ZMO1216 – histidine kinase in Zymomonas mobilis

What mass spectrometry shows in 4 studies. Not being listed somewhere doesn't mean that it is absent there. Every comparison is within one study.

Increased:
- cell pellets of Zymomonas mobilis ZM4 expressing Caulobacter crescentus glycosyl hydrolase GH3 | cellobiose-adapted growth vs glucose growth | 2.3x (n=3)
- extracellular fraction (culture supernatant) of Zymomonas mobilis ZM4 expressing Caulobacter crescentus glycosyl hydrolase GH3 | cellobiose-adapted growth vs glucose growth | 2.8x (n=3)
- Zymomonas mobilis ZM4 cells grown in rich medium with glucose | aerobic vs anaerobic growth, rich medium, growth phase | 3.5x (n=3)
- Zymomonas mobilis ZM4 cells grown in rich medium with glucose | aerobic vs anaerobic growth, rich medium, stationary phase | 5.3x (n=3)
- Zymomonas mobilis ZM4 cells grown in minimal medium with glucose vs Zymomonas mobilis ZM4 cells grown in rich medium with glucose | minimal vs rich medium, anaerobic, growth phase | 1.8x (n=3)
- anaerobic minimal-medium cultures of Zymomonas mobilis ZM4 grown on glucose | 6 h vs first sample during ammonium-limited shift to N2 fixation | 1.6x (n=3)

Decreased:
- Zymomonas mobilis ZM4 cultures grown anaerobically | 50% hydrolysate vs minimal medium | 2.5x (n=3)
- Zymomonas mobilis ZM4 cultures grown anaerobically | 100% hydrolysate vs minimal medium | 5x (n=3)